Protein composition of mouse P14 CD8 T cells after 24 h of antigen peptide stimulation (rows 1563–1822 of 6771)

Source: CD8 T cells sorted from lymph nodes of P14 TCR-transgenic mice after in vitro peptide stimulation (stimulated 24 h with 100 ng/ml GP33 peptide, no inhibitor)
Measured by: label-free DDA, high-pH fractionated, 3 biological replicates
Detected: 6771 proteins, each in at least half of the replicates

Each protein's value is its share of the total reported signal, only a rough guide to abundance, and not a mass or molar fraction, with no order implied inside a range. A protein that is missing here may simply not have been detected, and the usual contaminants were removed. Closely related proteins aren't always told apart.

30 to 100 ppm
{"Symbol": "Aacs", "Description": "Acetoacetyl-CoA synthetase"}
{"Symbol": "Aamp", "Description": "Angio-associated migratory cell protein"}
{"Symbol": "Ablim1", "Description": "Actin-binding LIM protein 1"}
{"Symbol": "Acadm", "Description": "Medium-chain specific acyl-CoA dehydrogenase, mitochondrial"}
{"Symbol": "Acot2", "Description": "Acyl-coenzyme A thioesterase 2, mitochondrial"}
{"Symbol": "Acp1", "Description": "Low molecular weight phosphotyrosine protein phosphatase"}
{"Symbol": "Actr1b", "Description": "Beta-centractin"}
{"Symbol": "Adrm1", "Description": "Proteasomal ubiquitin receptor ADRM1"}
{"Symbol": "Afg3l2", "Description": "Mitochondrial inner membrane m-AAA protease component AFG3L2"}
{"Symbol": "Akap13", "Description": "A-kinase anchor protein 13"}
{"Symbol": "Anapc1", "Description": "Anaphase-promoting complex subunit 1"}
{"Symbol": "Ankhd1", "Description": "Ankyrin repeat and KH domain containing 1"}
{"Symbol": "Arf5", "Description": "ADP-ribosylation factor 5"}
{"Symbol": "Arfgap2", "Description": "ADP-ribosylation factor GTPase-activating protein 2"}
{"Symbol": "Arfip1", "Description": "Arfaptin-1"}
{"Symbol": "Arih1", "Description": "E3 ubiquitin-protein ligase ARIH1"}
{"Symbol": "Arl8b", "Description": "ADP-ribosylation factor-like protein 8B"}
{"Symbol": "Arrb2", "Description": "Beta-arrestin-2"}
{"Symbol": "Atp6v1c1", "Description": "V-type proton ATPase subunit C 1"}
{"Symbol": "Atp6v1h", "Description": "V-type proton ATPase subunit H"}
{"Symbol": "Bag5", "Description": "BAG family molecular chaperone regulator 5"}
{"Symbol": "Blm", "Description": "RecQ-like DNA helicase BLM"}
{"Symbol": "Brd2", "Description": "Bromodomain-containing protein 2"}
{"Symbol": "Btf3l4", "Description": "Transcription factor BTF3 homolog 4"}
{"Symbol": "Bub1b", "Description": "Mitotic checkpoint serine/threonine-protein kinase BUB1 beta"}
{"Symbol": "Bud31", "Description": "Protein BUD31 homolog"}
{"Symbol": "Capg", "Description": "Macrophage-capping protein"}
{"Symbol": "Cbl", "Description": "E3 ubiquitin-protein ligase CBL"}
{"Symbol": "Ccdc186", "Description": "Coiled-coil domain-containing protein 186"}
{"Symbol": "Cd2ap", "Description": "CD2-associated protein"}
{"Symbol": "Cd8b", "Description": "T-cell surface glycoprotein CD8 beta chain"}
{"Symbol": "Cdk2", "Description": "Cyclin-dependent kinase 2"}
{"Symbol": "Cdk4", "Description": "Cyclin-dependent kinase 4"}
{"Symbol": "Cdk9", "Description": "Cyclin-dependent kinase 9"}
{"Symbol": "Chtop", "Description": "Chromatin target of PRMT1 protein"}
{"Symbol": "Ciapin1", "Description": "Anamorsin"}
{"Symbol": "Cisd2", "Description": "CDGSH iron-sulfur domain-containing protein 2"}
{"Symbol": "Clasp2", "Description": "CLIP-associating protein 2"}
{"Symbol": "Clptm1", "Description": "Putative lipid scramblase CLPTM1"}
{"Symbol": "Clpx", "Description": "ATP-dependent clpX-like chaperone, mitochondrial"}
{"Symbol": "Cmss1", "Description": "Protein CMSS1"}
{"Symbol": "Cnp", "Description": "2',3'-cyclic-nucleotide 3'-phosphodiesterase"}
{"Symbol": "Comt", "Description": "Catechol O-methyltransferase"}
{"Symbol": "Coro1b", "Description": "Coronin-1B"}
{"Symbol": "Crlf3", "Description": "Cytokine receptor-like factor 3"}
{"Symbol": "Cstf2t", "Description": "Cleavage stimulation factor subunit 2 tau variant"}
{"Symbol": "Ctdp1", "Description": "RNA polymerase II subunit A C-terminal domain phosphatase"}
{"Symbol": "Ctnnbl1", "Description": "Beta-catenin-like protein 1"}
{"Symbol": "Ctsc", "Description": "Dipeptidyl peptidase 1"}
{"Symbol": "Ctsz", "Description": "Cathepsin Z"}
{"Symbol": "Cwc15", "Description": "Spliceosome-associated protein CWC15 homolog"}
{"Symbol": "Cwc22", "Description": "Pre-mRNA-splicing factor CWC22 homolog"}
{"Symbol": "Cyb5b", "Description": "Cytochrome b5 type B"}
{"Symbol": "Dctn4", "Description": "Dynactin subunit 4"}
{"Symbol": "Ddi2", "Description": "Protein DDI1 homolog 2"}
{"Symbol": "Ddx10", "Description": "Probable ATP-dependent RNA helicase DDX10"}
{"Symbol": "Ddx52", "Description": "Probable ATP-dependent RNA helicase DDX52"}
{"Symbol": "Degs1", "Description": "Sphingolipid delta(4)-desaturase DES1"}
{"Symbol": "Dhx30", "Description": "ATP-dependent RNA helicase DHX30"}
{"Symbol": "Dhx38", "Description": "Pre-mRNA-splicing factor ATP-dependent RNA helicase PRP16"}
{"Symbol": "Dido1", "Description": "Death-inducer obliterator 1"}
{"Symbol": "Dlgap5", "Description": "Disks large-associated protein 5"}
{"Symbol": "Dnaja3", "Description": "DnaJ homolog subfamily A member 3, mitochondrial"}
{"Symbol": "Dnpep", "Description": "Aspartyl aminopeptidase"}
{"Symbol": "Dpf2", "Description": "Zinc finger protein ubi-d4"}
{"Symbol": "Echs1", "Description": "Enoyl-CoA hydratase, mitochondrial"}
{"Symbol": "Eed", "Description": "Polycomb protein EED"}
{"Symbol": "Efl1", "Description": "Elongation factor-like GTPase 1"}
{"Symbol": "Eif2b2", "Description": "Translation initiation factor eIF2B subunit beta"}
{"Symbol": "Eif2b5", "Description": "Translation initiation factor eIF2B subunit epsilon"}
{"Symbol": "Eif4enif1", "Description": "Eukaryotic translation initiation factor 4E transporter"}
{"Symbol": "Elob", "Description": "Elongin-B"}
{"Symbol": "Elp2", "Description": "Elongator complex protein 2"}
{"Symbol": "Emb", "Description": "Embigin"}
{"Symbol": "Emc1", "Description": "ER membrane protein complex subunit 1"}
{"Symbol": "Ephx1", "Description": "Epoxide hydrolase 1"}
{"Symbol": "Eps15l1", "Description": "Epidermal growth factor receptor substrate 15-like 1"}
{"Symbol": "Erh", "Description": "Enhancer of rudimentary homolog"}
{"Symbol": "Etfdh", "Description": "Electron transfer flavoprotein-ubiquinone oxidoreductase, mitochondrial"}
{"Symbol": "Exosc4", "Description": "Exosome complex component RRP41"}
{"Symbol": "Exosc7", "Description": "Exosome complex exonuclease RRP42"}
{"Symbol": "Fam111a", "Description": "Serine protease FAM111A"}
{"Symbol": "Fam162a", "Description": "Protein FAM162A"}
{"Symbol": "Fdxr", "Description": "NADPH:adrenodoxin oxidoreductase, mitochondrial"}
{"Symbol": "Fis1", "Description": "Mitochondrial fission 1 protein"}
{"Symbol": "Fkbp2", "Description": "Peptidyl-prolyl cis-trans isomerase FKBP2"}
{"Symbol": "Gabpa", "Description": "GA-binding protein alpha chain"}
{"Symbol": "Gar1", "Description": "H/ACA ribonucleoprotein complex subunit 1"}
{"Symbol": "Gdi1", "Description": "Rab GDP dissociation inhibitor alpha"}
{"Symbol": "Gigyf2", "Description": "GRB10-interacting GYF protein 2"}
{"Symbol": "Gimap8", "Description": "GTPase IMAP family member 8"}
{"Symbol": "Gimap9", "Description": "GTPase IMAP family member 9"}
{"Symbol": "Gnas", "Description": "Guanine nucleotide-binding protein G(s) subunit alpha isoforms short"}
{"Symbol": "Gnl3l", "Description": "Guanine nucleotide-binding protein-like 3-like protein"}
{"Symbol": "Gnpnat1", "Description": "Glucosamine 6-phosphate N-acetyltransferase"}
{"Symbol": "Golga3", "Description": "Golgin subfamily A member 3"}
{"Symbol": "Golgb1", "Description": "Golgin B1"}
{"Symbol": "Gpx4", "Description": "Phospholipid hydroperoxide glutathione peroxidase GPX4"}
{"Symbol": "Grhpr", "Description": "Glyoxylate reductase/hydroxypyruvate reductase"}
{"Symbol": "Grk2", "Description": "Beta-adrenergic receptor kinase 1"}
{"Symbol": "Grk6", "Description": "G protein-coupled receptor kinase 6"}
{"Symbol": "Gtf2b", "Description": "Transcription initiation factor IIB"}
{"Symbol": "Gusb", "Description": "Beta-glucuronidase"}
{"Symbol": "H3c1", "Description": "Histone H3.1"}
{"Symbol": "Hadh", "Description": "Hydroxyacyl-coenzyme A dehydrogenase, mitochondrial"}
{"Symbol": "Hdac7", "Description": "Histone deacetylase 7"}
{"Symbol": "Hdgfl3", "Description": "Hepatoma-derived growth factor-related protein 3"}
{"Symbol": "Helz2", "Description": "3'-5' exoribonuclease HELZ2"}
{"Symbol": "Hibadh", "Description": "3-hydroxyisobutyrate dehydrogenase, mitochondrial"}
{"Symbol": "Hmgb3", "Description": "High mobility group protein B3"}
{"Symbol": "Hspa4l", "Description": "Heat shock 70 kDa protein 4L"}
{"Symbol": "Hspbp1", "Description": "Hsp70-binding protein 1"}
{"Symbol": "Incenp", "Description": "Inner centromere protein"}
{"Symbol": "Inpp5b", "Description": "Type II inositol 1,4,5-trisphosphate 5-phosphatase"}
{"Symbol": "Ints3", "Description": "Integrator complex subunit 3"}
{"Symbol": "Ints4", "Description": "Integrator complex subunit 4"}
{"Symbol": "Ipo11", "Description": "Importin-11"}
{"Symbol": "Iqgap2", "Description": "Ras GTPase-activating-like protein IQGAP2"}
{"Symbol": "Isy1", "Description": "Pre-mRNA-splicing factor ISY1 homolog"}
{"Symbol": "Itsn2", "Description": "Intersectin-2"}
{"Symbol": "Ivd", "Description": "Isovaleryl-CoA dehydrogenase, mitochondrial"}
{"Symbol": "Jmjd6", "Description": "Bifunctional arginine demethylase and lysyl-hydroxylase JMJD6"}
{"Symbol": "Kif22", "Description": "Kinesin-like protein KIF22"}
{"Symbol": "Llph", "Description": "Protein LLP homolog"}
{"Symbol": "Ltn1", "Description": "E3 ubiquitin-protein ligase listerin"}
{"Symbol": "Mad1l1", "Description": "Mitotic spindle assembly checkpoint protein MAD1"}
{"Symbol": "Map2k3", "Description": "Dual specificity mitogen-activated protein kinase kinase 3"}
{"Symbol": "Mark2", "Description": "Serine/threonine-protein kinase MARK2"}
{"Symbol": "Mat2b", "Description": "Methionine adenosyltransferase 2 subunit beta"}
{"Symbol": "Mcm3ap", "Description": "Germinal-center associated nuclear protein"}
{"Symbol": "Mettl3", "Description": "N(6)-adenosine-methyltransferase catalytic subunit METTL3"}
{"Symbol": "Mfap1b/Mfap1a", "Description": "Microfibrillar-associated protein 1B"}
{"Symbol": "Mkln1", "Description": "Muskelin"}
{"Symbol": "Mlec", "Description": "Malectin"}
{"Symbol": "Morf4l2", "Description": "Mortality factor 4-like protein 2"}
{"Symbol": "Mrpl1", "Description": "Large ribosomal subunit protein uL1m"}
{"Symbol": "Mrpl46", "Description": "Large ribosomal subunit protein mL46"}
{"Symbol": "Mrps27", "Description": "Small ribosomal subunit protein mS27"}
{"Symbol": "Mrps35", "Description": "Small ribosomal subunit protein mS35"}
{"Symbol": "Msra", "Description": "Mitochondrial peptide methionine sulfoxide reductase"}
{"Symbol": "Myo9b", "Description": "Unconventional myosin-IXb"}
{"Symbol": "Nab2", "Description": "NGFI-A-binding protein 2"}
{"Symbol": "Ncapd3", "Description": "Condensin-2 complex subunit D3"}
{"Symbol": "Nckap1l", "Description": "Nck-associated protein 1-like"}
{"Symbol": "Ncoa5", "Description": "Nuclear receptor coactivator 5"}
{"Symbol": "Ndufa8", "Description": "NADH dehydrogenase [ubiquinone] 1 alpha subcomplex subunit 8"}
{"Symbol": "Nedd4", "Description": "E3 ubiquitin-protein ligase NEDD4"}
{"Symbol": "Nip7", "Description": "60S ribosome subunit biogenesis protein NIP7 homolog"}
{"Symbol": "Nipbl", "Description": "Nipped-B-like protein"}
{"Symbol": "Nmi", "Description": "N-myc-interactor"}
{"Symbol": "Nsun5", "Description": "28S rRNA (cytosine-C(5))-methyltransferase"}
{"Symbol": "Nt5c3b", "Description": "7-methylguanosine phosphate-specific 5'-nucleotidase"}
{"Symbol": "Nub1", "Description": "NEDD8 ultimate buster 1"}
{"Symbol": "Nudcd2", "Description": "NudC domain-containing protein 2"}
{"Symbol": "Nudt21", "Description": "Cleavage and polyadenylation specificity factor subunit 5"}
{"Symbol": "Nup35", "Description": "Nucleoporin NUP35"}
{"Symbol": "Nup43", "Description": "Nucleoporin Nup43"}
{"Symbol": "Oga", "Description": "Protein O-GlcNAcase"}
{"Symbol": "Ogfr", "Description": "Opioid growth factor receptor"}
{"Symbol": "P10404", "Description": "MLV-related proviral Env polyprotein"}
{"Symbol": "Parp3", "Description": "Protein mono-ADP-ribosyltransferase PARP3"}
{"Symbol": "Pck2", "Description": "Phosphoenolpyruvate carboxykinase [GTP], mitochondrial"}
{"Symbol": "Pdcl3", "Description": "Phosducin-like protein 3"}
{"Symbol": "Pdk1", "Description": "[Pyruvate dehydrogenase (acetyl-transferring)] kinase isozyme 1, mitochondrial"}
{"Symbol": "Pdlim5", "Description": "PDZ and LIM domain protein 5"}
{"Symbol": "Pgp", "Description": "Glycerol-3-phosphate phosphatase"}
{"Symbol": "Phf5a", "Description": "PHD finger-like domain-containing protein 5A"}
{"Symbol": "Phpt1", "Description": "14 kDa phosphohistidine phosphatase"}
{"Symbol": "Pi4ka", "Description": "Phosphatidylinositol 4-kinase alpha"}
{"Symbol": "Picalm", "Description": "Phosphatidylinositol-binding clathrin assembly protein"}
{"Symbol": "Pin4", "Description": "Peptidyl-prolyl cis-trans isomerase NIMA-interacting 4"}
{"Symbol": "Pnpt1", "Description": "Polyribonucleotide nucleotidyltransferase 1, mitochondrial"}
{"Symbol": "Pole3", "Description": "DNA polymerase epsilon subunit 3"}
{"Symbol": "Polr2c", "Description": "DNA-directed RNA polymerase II subunit RPB3"}
{"Symbol": "Ppil4", "Description": "Peptidyl-prolyl cis-trans isomerase-like 4"}
{"Symbol": "Ppp1r8", "Description": "Nuclear inhibitor of protein phosphatase 1"}
{"Symbol": "Ppp2r5d", "Description": "Serine/threonine-protein phosphatase 2A 56 kDa regulatory subunit"}
{"Symbol": "Ppp4c", "Description": "Serine/threonine-protein phosphatase 4 catalytic subunit"}
{"Symbol": "Ppp6c", "Description": "Serine/threonine-protein phosphatase 6 catalytic subunit"}
{"Symbol": "Prmt3", "Description": "Protein arginine N-methyltransferase 3"}
{"Symbol": "Prpf38a", "Description": "Pre-mRNA-splicing factor 38A"}
{"Symbol": "Psmb10", "Description": "Proteasome subunit beta type-10"}
{"Symbol": "Psmg1", "Description": "Proteasome assembly chaperone 1"}
{"Symbol": "Psph", "Description": "Phosphoserine phosphatase"}
{"Symbol": "Ptcd3", "Description": "Small ribosomal subunit protein mS39"}
{"Symbol": "Ptpn2", "Description": "Tyrosine-protein phosphatase non-receptor type 2"}
{"Symbol": "Pycr3", "Description": "Pyrroline-5-carboxylate reductase 3"}
{"Symbol": "Rabggta", "Description": "Geranylgeranyl transferase type-2 subunit alpha"}
{"Symbol": "Rbm15", "Description": "RNA-binding protein 15"}
{"Symbol": "Rbm26", "Description": "RNA-binding protein 26"}
{"Symbol": "Rbm27", "Description": "RNA-binding protein 27"}
{"Symbol": "Rcl1", "Description": "RNA 3'-terminal phosphate cyclase-like protein"}
{"Symbol": "Ripk1", "Description": "Receptor-interacting serine/threonine-protein kinase 1"}
{"Symbol": "Rnf40", "Description": "E3 ubiquitin-protein ligase BRE1B"}
{"Symbol": "Rpa2", "Description": "Replication protein A 32 kDa subunit"}
{"Symbol": "Rpl7l1", "Description": "Large ribosomal subunit protein uL30-like 1"}
{"Symbol": "Rplp1", "Description": "Large ribosomal subunit protein P1"}
{"Symbol": "Rrp8", "Description": "Ribosomal RNA-processing protein 8"}
{"Symbol": "Rsf1", "Description": "Remodeling and spacing factor 1"}
{"Symbol": "Rsl24d1", "Description": "Probable ribosome biogenesis protein RLP24"}
{"Symbol": "Runx3", "Description": "Runt-related transcription factor 3"}
{"Symbol": "Sacm1l", "Description": "Phosphatidylinositol-3-phosphatase SAC1"}
{"Symbol": "Sap18", "Description": "Histone deacetylase complex subunit SAP18"}
{"Symbol": "Sar1b", "Description": "Small COPII coat GTPase SAR1B"}
{"Symbol": "Sbno1", "Description": "Protein strawberry notch homolog 1"}
{"Symbol": "Scaf11", "Description": "SR-related CTD-associated factor 11"}
{"Symbol": "Sdf2l1", "Description": "Stromal cell-derived factor 2-like protein 1"}
{"Symbol": "Sec22b", "Description": "Vesicle-trafficking protein SEC22b"}
{"Symbol": "Sec24b", "Description": "SEC24 homolog B, COPII coat complex component"}
{"Symbol": "Sgta", "Description": "Small glutamine-rich tetratricopeptide repeat-containing protein alpha"}
{"Symbol": "Slc1a5", "Description": "Neutral amino acid transporter B(0)"}
{"Symbol": "Slc25a11", "Description": "Mitochondrial 2-oxoglutarate/malate carrier protein"}
{"Symbol": "Slc7a1", "Description": "High affinity cationic amino acid transporter 1"}
{"Symbol": "Slk", "Description": "STE20-like serine/threonine-protein kinase"}
{"Symbol": "Smarcb1", "Description": "SWI/SNF-related matrix-associated actin-dependent regulator of chromatin subfamily B member 1"}
{"Symbol": "Smarce1", "Description": "SWI/SNF-related matrix-associated actin-dependent regulator of chromatin subfamily E member 1"}
{"Symbol": "Snx6", "Description": "Sorting nexin-6"}
{"Symbol": "Spcs3", "Description": "Signal peptidase complex subunit 3"}
{"Symbol": "Srprb", "Description": "Signal recognition particle receptor subunit beta"}
{"Symbol": "Ssbp1", "Description": "Single-stranded DNA-binding protein, mitochondrial"}
{"Symbol": "Stat6", "Description": "Signal transducer and transcription activator 6"}
{"Symbol": "Sting1", "Description": "Stimulator of interferon genes protein"}
{"Symbol": "Stk24", "Description": "Serine/threonine-protein kinase 24"}
{"Symbol": "Supv3l1", "Description": "ATP-dependent RNA helicase SUPV3L1, mitochondrial"}
{"Symbol": "Surf6", "Description": "Surfeit locus protein 6"}
{"Symbol": "Tbcb", "Description": "Tubulin-folding cofactor B"}
{"Symbol": "Tbrg4", "Description": "FAST kinase domain-containing protein 4"}
{"Symbol": "Tfip11", "Description": "Tuftelin-interacting protein 11"}
{"Symbol": "Thoc5", "Description": "THO complex subunit 5 homolog"}
{"Symbol": "Timeless", "Description": "Protein timeless homolog"}
{"Symbol": "Timm50", "Description": "Mitochondrial import inner membrane translocase subunit TIM50"}
{"Symbol": "Tm9sf2", "Description": "Transmembrane 9 superfamily member 2"}
{"Symbol": "Tm9sf3", "Description": "Transmembrane 9 superfamily member 3"}
{"Symbol": "Tmed2", "Description": "Transmembrane emp24 domain-containing protein 2"}
{"Symbol": "Tmx1", "Description": "Thioredoxin-related transmembrane protein 1"}
{"Symbol": "Topbp1", "Description": "DNA topoisomerase 2-binding protein 1"}
{"Symbol": "Trmt1l", "Description": "tRNA (guanine(27)-N(2))-dimethyltransferase"}
{"Symbol": "Tubg1/Tubg2", "Description": "Tubulin gamma-1 chain"}
{"Symbol": "Txn2", "Description": "Thioredoxin, mitochondrial"}
{"Symbol": "Txndc5", "Description": "Thioredoxin domain-containing protein 5"}
{"Symbol": "Tyms", "Description": "Thymidylate synthase"}
{"Symbol": "Ubxn7", "Description": "UBX domain-containing protein 7"}
{"Symbol": "Usp10", "Description": "Ubiquitin carboxyl-terminal hydrolase 10"}
{"Symbol": "Usp19", "Description": "Ubiquitin carboxyl-terminal hydrolase 19"}
{"Symbol": "Usp47", "Description": "Ubiquitin carboxyl-terminal hydrolase 47"}
{"Symbol": "Vac14", "Description": "Protein VAC14 homolog"}
{"Symbol": "Vps26a", "Description": "Vacuolar protein sorting-associated protein 26A"}
{"Symbol": "Vps26b", "Description": "Vacuolar protein sorting-associated protein 26B"}
{"Symbol": "Wapl", "Description": "Wings apart-like protein homolog"}
{"Symbol": "Wasf2", "Description": "Actin-binding protein WASF2"}
{"Symbol": "Wdr33", "Description": "pre-mRNA 3' end processing protein WDR33"}
{"Symbol": "Wdr5", "Description": "WD repeat-containing protein 5"}
{"Symbol": "Wdr55", "Description": "WD repeat-containing protein 55"}
{"Symbol": "Wdr77", "Description": "Methylosome protein WDR77"}
{"Symbol": "Wdr82", "Description": "WD repeat-containing protein 82"}
{"Symbol": "Xpnpep1", "Description": "Xaa-Pro aminopeptidase 1"}
{"Symbol": "Xpo7", "Description": "Exportin-7"}
{"Symbol": "Ythdf1", "Description": "YTH domain-containing family protein 1"}
{"Symbol": "Ythdf3", "Description": "YTH domain-containing family protein 3"}
{"Symbol": "Zfr", "Description": "Zinc finger RNA-binding protein"}